## Homo sapiens Protocadherin-11 X-linked (PCDH11X)

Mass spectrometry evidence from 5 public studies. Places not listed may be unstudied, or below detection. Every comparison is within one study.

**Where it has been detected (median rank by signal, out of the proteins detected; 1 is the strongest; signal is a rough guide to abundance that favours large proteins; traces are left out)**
* induced neurons; rank 1600 of 7600 (1 study)
* stem cell-derived cerebral organoids; rank 2500 of 5600 (1 study)
* iPSC-derived cardiomyocytes; rank 4700 of 11000 (1 study)

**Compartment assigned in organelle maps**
* endoplasmic reticulum (UniProt gives cell membrane); iNeurons

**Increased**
* day 7 of neuronal induction vs undifferentiated iPSCs — human iPSC-derived cells carrying doxycycline-inducible NGN2, cultured feeder-free — 8.9-fold (n=3)
* day 14 of neuronal induction vs undifferentiated iPSCs — human iPSC-derived cells carrying doxycycline-inducible NGN2, cultured feeder-free — 5.1-fold (n=3)
* day 21 of neuronal differentiation vs undifferentiated iPSCs — human KOLF2.1J iPSCs differentiated into neurons in culture — 1.6-fold (n=5)
* day 28 of neuronal differentiation vs undifferentiated iPSCs — human KOLF2.1J iPSCs differentiated into neurons in culture — 2-fold (n=5)

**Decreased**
* day 3 of neuronal differentiation vs undifferentiated iPSCs — human KOLF2.1J iPSCs differentiated into neurons in culture — quantified only in day 0 (n=5)
* 4 days vs 0 min of differentiation — human pluripotent stem cells differentiating into cerebral organoids — 1.8-fold (n=4)
* 8 days vs 0 min of differentiation — human pluripotent stem cells differentiating into cerebral organoids — 1.8-fold (n=4)